== Pentulose phosphate ==

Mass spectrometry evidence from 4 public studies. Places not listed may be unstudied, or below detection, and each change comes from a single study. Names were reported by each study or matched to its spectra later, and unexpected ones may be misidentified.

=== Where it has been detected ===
• saliva (Homo sapiens) | 1 study
• CAR T cells (Homo sapiens) | 1 study
• red blood cells (Homo sapiens) | 1 study
• brain (Mus musculus) | 1 study